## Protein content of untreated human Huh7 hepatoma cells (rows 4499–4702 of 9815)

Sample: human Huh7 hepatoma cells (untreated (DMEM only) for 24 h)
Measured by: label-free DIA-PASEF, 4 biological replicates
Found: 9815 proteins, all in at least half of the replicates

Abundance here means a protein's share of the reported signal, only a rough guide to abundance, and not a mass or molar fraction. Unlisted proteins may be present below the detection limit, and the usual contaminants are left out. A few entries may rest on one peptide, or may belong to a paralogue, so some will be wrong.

| Gene | Protein name | Share (ppm) |
| --- | --- | --- |
| SP8 | Transcription factor Sp8 | 31 |
| KTI12 | Protein KTI12 homolog | 31 |
| WWC2 | Protein WWC2 | 31 |
| FSAF1 | 40S small subunit processome assembly factor 1 | 31 |
| DSCC1 | Sister chromatid cohesion protein DCC1 | 31 |
| EHMT1 | Histone-lysine N-methyltransferase EHMT1 | 31 |
| CASP2 | Caspase-2 | 31 |
| NUMB | Protein numb homolog | 31 |
| TIMM21 | Mitochondrial import inner membrane translocase subunit Tim21 | 31 |
| STRADB | STE20-related kinase adapter protein beta | 31 |
| POP7 | Ribonuclease P protein subunit p20 | 31 |
| SERINC3 | Serine incorporator 3 | 31 |
| NOTCH2 | Neurogenic locus notch homolog protein 2 | 31 |
| INTS10 | Integrator complex subunit 10 | 31 |
| MAP2 | Microtubule-associated protein 2 | 31 |
| MYO1D | Unconventional myosin-Id | 31 |
| TANK | TRAF family member-associated NF-kappa-B activator | 31 |
| ABCC5 | ATP-binding cassette sub-family C member 5 | 31 |
| NSD2 | Histone-lysine N-methyltransferase NSD2 | 31 |
| MTUS1 | Microtubule-associated tumor suppressor 1 | 30 |
| ATRAID | All-trans retinoic acid-induced differentiation factor | 30 |
| FLYWCH2 | FLYWCH family member 2 | 30 |
| PLD2 | Phospholipase D2 | 30 |
| FHL2 | Four and a half LIM domains protein 2 | 30 |
| ZSWIM8 | Zinc finger SWIM domain-containing protein 8 | 30 |
| USP3 | Ubiquitin carboxyl-terminal hydrolase 3 | 30 |
| FNDC3A | Fibronectin type-III domain-containing protein 3A | 30 |
| RAF1 | RAF proto-oncogene serine/threonine-protein kinase | 30 |
| FBXW11 | F-box/WD repeat-containing protein 11 | 30 |
| NIN | Ninein | 30 |
| MPZL2 | Myelin protein zero-like protein 2 | 30 |
| SYT1 | Synaptotagmin-1 | 30 |
| PARD3 | Partitioning defective 3 homolog | 30 |
| AP1S3 | AP-1 complex subunit sigma-3 | 30 |
| ACAP2 | Arf-GAP with coiled-coil, ANK repeat and PH domain-containing protein 2 | 30 |
| CLDND1 | Claudin domain-containing protein 1 | 30 |
| YTHDF1 | YTH domain-containing family protein 1 | 30 |
| FIBP | Acidic fibroblast growth factor intracellular-binding protein | 30 |
| SLC12A9 | Solute carrier family 12 member 9 | 30 |
| IFNGR1 | Interferon gamma receptor 1 | 30 |
| HSP90AB4P | Putative heat shock protein HSP 90-beta 4 | 30 |
| CHML | Rab proteins geranylgeranyltransferase component A 2 | 30 |
| FAM210A | Protein FAM210A | 30 |
| KANK1 | KN motif and ankyrin repeat domain-containing protein 1 | 30 |
| SKA1 | SKA complex subunit 1 | 30 |
| STXBP4 | Syntaxin-binding protein 4 | 30 |
| CDC42BPA | Serine/threonine-protein kinase MRCK alpha | 30 |
| YJU2 | Splicing factor YJU2 | 30 |
| MRPL20 | Large ribosomal subunit protein bL20m | 30 |
| GPN3 | GPN-loop GTPase 3 | 30 |
| BEND3 | BEN domain-containing protein 3 | 30 |
| MTERF3 | Transcription termination factor 3, mitochondrial | 30 |
| MYEF2 | Myelin expression factor 2 | 30 |
| SPOUT1 | 28S rRNA (uridine-N(3))-methyltransferase | 30 |
| LYRM4 | LYR motif-containing protein 4 | 30 |
| TIMM29 | Mitochondrial import inner membrane translocase subunit Tim29 | 30 |
| UBR3 | E3 ubiquitin-protein ligase UBR3 | 30 |
| PSME3IP1 | PSME3-interacting protein | 30 |
| EXOC6 | Exocyst complex component 6 | 30 |
| RSF1 | Remodeling and spacing factor 1 | 30 |
| LRCH4 | Leucine-rich repeat and calponin homology domain-containing protein 4 | 30 |
| GINS4 | DNA replication complex GINS protein SLD5 | 30 |
| POLR3A | DNA-directed RNA polymerase III subunit RPC1 | 30 |
| YPEL5 | Protein yippee-like 5 | 30 |
| SUOX | Sulfite oxidase, mitochondrial | 30 |
| RFX1 | MHC class II regulatory factor RFX1 | 30 |
| SPTY2D1 | Protein SPT2 homolog | 30 |
| SESN3 | Sestrin-3 | 30 |
| SMG8 | Nonsense-mediated mRNA decay factor SMG8 | 30 |
| GABARAP | Gamma-aminobutyric acid receptor-associated protein | 30 |
| PLEKHA6 | Pleckstrin homology domain-containing family A member 6 | 30 |
| PHACTR4 | Phosphatase and actin regulator 4 | 30 |
| APPL2 | DCC-interacting protein 13-beta | 30 |
| TBC1D7 | TBC1 domain family member 7 | 30 |
| KIAA0319L | Dyslexia-associated protein KIAA0319-like protein | 30 |
| NHSL1 | NHS-like protein 1 | 30 |
| TMEM259 | Membralin | 30 |
| HERC2 | E3 ubiquitin-protein ligase HERC2 | 30 |
| EHMT2 | Histone-lysine N-methyltransferase EHMT2 | 30 |
| UNC13B | Protein unc-13 homolog B | 30 |
| VCAM1 | Vascular cell adhesion protein 1 | 30 |
| CUL7 | Cullin-7 | 30 |
| EARS2 | Nondiscriminating glutamyl-tRNA synthetase EARS2, mitochondrial | 30 |
| LDHB | L-lactate dehydrogenase B chain | 30 |
| ARPIN | Arpin | 30 |
| TANGO6 | Transport and Golgi organization protein 6 homolog | 30 |
| HSF1 | Heat shock factor protein 1 | 30 |
| NAF1 | H/ACA ribonucleoprotein complex non-core subunit NAF1 | 30 |
| CCDC71 | Coiled-coil domain-containing protein 71 | 30 |
| ETFDH | Electron transfer flavoprotein-ubiquinone oxidoreductase, mitochondrial | 30 |
| SH3GLB2 | Endophilin-B2 | 29 |
| NUDT19 | Acyl-coenzyme A diphosphatase NUDT19 | 29 |
| ADAM17 | Disintegrin and metalloproteinase domain-containing protein 17 | 29 |
| MCC | Colorectal mutant cancer protein | 29 |
| C1orf174 | UPF0688 protein C1orf174 | 29 |
| YIPF4 | Protein YIPF4 | 29 |
| PUS7L | Pseudouridylate synthase PUS7L | 29 |
| CARS2 | Probable cysteine--tRNA ligase, mitochondrial | 29 |
| DHRS1 | Dehydrogenase/reductase SDR family member 1 | 29 |
| TADA1 | Transcriptional adapter 1 | 29 |
| EVI5L | EVI5-like protein | 29 |
| TRIP4 | Activating signal cointegrator 1 | 29 |
| ARFGEF3 | Brefeldin A-inhibited guanine nucleotide-exchange protein 3 | 29 |
| TSC1 | Hamartin | 29 |
| MYLK | Myosin light chain kinase, smooth muscle | 29 |
| HSPG2 | Basement membrane-specific heparan sulfate proteoglycan core protein | 29 |
| AIFM2 | Ferroptosis suppressor protein 1 | 29 |
| H6PD | GDH/6PGL endoplasmic bifunctional protein | 29 |
| YTHDC2 | 3'-5' RNA helicase YTHDC2 | 29 |
| ARHGEF5 | Rho guanine nucleotide exchange factor 5 | 29 |
| B4GALT4 | Beta-1,4-galactosyltransferase 4 | 29 |
| MTMR12 | Myotubularin-related protein 12 | 29 |
| GNB4 | Guanine nucleotide-binding protein subunit beta-4 | 29 |
| L3MBTL3 | Lethal(3)malignant brain tumor-like protein 3 | 29 |
| RAB24 | Ras-related protein Rab-24 | 29 |
| RTF2 | Replication termination factor 2 | 29 |
| POLR2M | DNA-directed RNA polymerase II subunit GRINL1A, isoforms 4/5 | 29 |
| CADM4 | Cell adhesion molecule 4 | 29 |
| LRSAM1 | E3 ubiquitin-protein ligase LRSAM1 | 29 |
| CFAP90 | Cilia- and flagella-associated protein 90 | 29 |
| LTN1 | E3 ubiquitin-protein ligase listerin | 29 |
| SLC27A4 | Long-chain fatty acid transport protein 4 | 29 |
| PHC2 | Polyhomeotic-like protein 2 | 29 |
| CPLX1 | Complexin-1 | 29 |
| ALG9 | Alpha-1,2-mannosyltransferase ALG9 | 29 |
| SUZ12 | Polycomb protein SUZ12 | 29 |
| TMEM167A | Protein kish-A | 29 |
| AMD1 | S-adenosylmethionine decarboxylase proenzyme | 29 |
| CCN1 | CCN family member 1 | 29 |
| TMEM222 | Transmembrane protein 222 | 29 |
| STK4 | Serine/threonine-protein kinase 4 | 29 |
| TBC1D8B | TBC1 domain family member 8B | 29 |
| COPG2 | Coatomer subunit gamma-2 | 29 |
| LIN7B | Protein lin-7 homolog B | 29 |
| PALM | Paralemmin-1 | 29 |
| ABCB10 | ATP-binding cassette sub-family B member 10, mitochondrial | 29 |
| NDC80 | Kinetochore protein NDC80 homolog | 29 |
| ATP6V0A2 | V-type proton ATPase 116 kDa subunit a 2 | 29 |
| SC5D | Lathosterol oxidase | 29 |
| ATF7IP | Activating transcription factor 7-interacting protein 1 | 29 |
| IFITM3 | Interferon-induced transmembrane protein 3 | 29 |
| MAGT1 | Dolichyl-diphosphooligosaccharide--protein glycosyltransferase subunit MAGT1 | 29 |
| PRKD3 | Serine/threonine-protein kinase D3 | 29 |
| TXNRD3 | Thioredoxin reductase 3 | 29 |
| LIPC | Hepatic triacylglycerol lipase | 29 |
| ORC5 | Origin recognition complex subunit 5 | 29 |
| ATP6AP1 | V-type proton ATPase subunit S1 | 29 |
| CDK5RAP2 | CDK5 regulatory subunit-associated protein 2 | 29 |
| MICU2 | Calcium uptake protein 2, mitochondrial | 29 |
| SLC6A6 | Sodium- and chloride-dependent taurine transporter | 29 |
| CRIP2 | Cysteine-rich protein 2 | 29 |
| NABP1 | SOSS complex subunit B2 | 29 |
| EDEM2 | ER degradation-enhancing alpha-mannosidase-like protein 2 | 29 |
| MBNL2 | Muscleblind-like protein 2 | 29 |
| SEH1L | Nucleoporin SEH1 | 29 |
| TAF5 | Transcription initiation factor TFIID subunit 5 | 29 |
| ZNF622 | Cytoplasmic 60S subunit biogenesis factor ZNF622 | 29 |
| RBBP5 | Retinoblastoma-binding protein 5 | 29 |
| RMC1 | Regulator of MON1-CCZ1 complex | 29 |
| SLC11A2 | Natural resistance-associated macrophage protein 2 | 29 |
| REPIN1 | DNA-binding protein REPIN1 | 29 |
| NECTIN3 | Nectin-3 | 29 |
| STEEP1 | STING ER exit protein | 29 |
| MSRB3 | Methionine-R-sulfoxide reductase B3 | 29 |
| OXSM | 3-oxoacyl-[acyl-carrier-protein] synthase, mitochondrial | 29 |
| SGF29 | SAGA-associated factor 29 | 29 |
| DTNA | Dystrobrevin alpha | 29 |
| GPSM1 | G-protein-signaling modulator 1 | 29 |
| PLA2G4A | Cytosolic phospholipase A2 | 29 |
| SYNGR1 | Synaptogyrin-1 | 29 |
| LUC7L | Putative RNA-binding protein Luc7-like 1 | 29 |
| PLEKHA1 | Pleckstrin homology domain-containing family A member 1 | 28 |
| FN3KRP | Ketosamine-3-kinase | 28 |
| EMC6 | ER membrane protein complex subunit 6 | 28 |
| ISCU | Iron-sulfur cluster assembly enzyme ISCU | 28 |
| TENT4B | Terminal nucleotidyltransferase 4B | 28 |
| FDX2 | Ferredoxin-2, mitochondrial | 28 |
| PAXIP1 | PAX-interacting protein 1 | 28 |
| BABAM1 | BRISC and BRCA1-A complex member 1 | 28 |
| SNAPC4 | snRNA-activating protein complex subunit 4 | 28 |
| EXOC2 | Exocyst complex component 2 | 28 |
| SHC1 | SHC-transforming protein 1 | 28 |
| CNTNAP1 | Contactin-associated protein 1 | 28 |
| PSENEN | Gamma-secretase subunit PEN-2 | 28 |
| FASTKD5 | FAST kinase domain-containing protein 5, mitochondrial | 28 |
| PRMT3 | Protein arginine N-methyltransferase 3 | 28 |
| CDC42EP4 | Cdc42 effector protein 4 | 28 |
| FAM120B | Constitutive coactivator of peroxisome proliferator-activated receptor gamma | 28 |
| SMN1 | Survival motor neuron protein | 28 |
| CBFB | Core-binding factor subunit beta | 28 |
| CORO2A | Coronin-2A | 28 |
| LRCH1 | Leucine-rich repeat and calponin homology domain-containing protein 1 | 28 |
| METTL15 | 12S rRNA N(4)-cytidine methyltransferase METTL15 | 28 |
| C19orf25 | UPF0449 protein C19orf25 | 28 |
| PI4KB | Phosphatidylinositol 4-kinase beta | 28 |
| GALNT4 | Polypeptide N-acetylgalactosaminyltransferase 4 | 28 |
| TOMM7 | Mitochondrial import receptor subunit TOM7 homolog | 28 |
| MED27 | Mediator of RNA polymerase II transcription subunit 27 | 28 |
| MED29 | Mediator of RNA polymerase II transcription subunit 29 | 28 |
| SMARCD1 | SWI/SNF-related matrix-associated actin-dependent regulator of chromatin subfamily D member 1 | 28 |
| GLTPD2 | Glycolipid transfer protein domain-containing protein 2 | 28 |
| BCAP29 | B-cell receptor-associated protein 29 | 28 |
| ID1 | DNA-binding protein inhibitor ID-1 | 28 |
| RFK | Riboflavin kinase | 28 |